Chromosome 9 C11orf54 homolog (C9H11orf54) in Sus scrofa

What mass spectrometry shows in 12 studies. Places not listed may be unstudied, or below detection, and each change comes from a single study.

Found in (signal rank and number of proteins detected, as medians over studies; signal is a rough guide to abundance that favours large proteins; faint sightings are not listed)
- IPEC-J2 cells [no. 460 of 2000 (1 study)]
- IPEC-J2 cells (Sus scrofa with Salmonella enterica) [no. 460 of 2100 (1 study)]
- liver [no. 800 of 3700 (2 studies, 740 to 870)]
- pancreas [no. 1300 of 6000 (1 study)]
- fermented sausage (Sus scrofa with Lactococcus lactis) [no. 990 of 1900 (1 study)]
- heart left ventricle [no. 1400 of 3500 (1 study)]
- skeletal muscle [no. 1700 of 3000 (1 study)]
- lung [no. 2300 of 4600 (1 study)]
- pituitary gland [no. 2800 of 6400 (1 study)]
- caudate nucleus [no. 2900 of 5100 (1 study)]
- cerebral cortex [no. 2800 of 4600 (1 study)]
- endometrium [no. 2900 of 5100 (1 study)]
- lung [no. 3500 of 6100 (1 study)]